== Glycine max LOC100816312 – Methyltransferase PMT26 [I1KBK8] ==

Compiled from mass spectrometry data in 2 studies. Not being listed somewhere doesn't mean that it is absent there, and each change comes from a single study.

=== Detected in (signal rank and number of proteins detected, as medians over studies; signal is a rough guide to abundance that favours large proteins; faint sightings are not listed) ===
- root  #2300 of 5500 (1 study)
- leaf  #2700 of 7200 (1 study)

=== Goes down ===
- roots including hypocotyl of 4-day-old soybean seedlings, cultivar Enrei | flooding (2 days) vs non-flooded, in wild type | 1.7× (n=3)
- roots including hypocotyl of 4-day-old soybean seedlings, flooding-tolerant mutant line | flooding (2 days) vs non-flooded, in mutant line | 1.9× (n=3)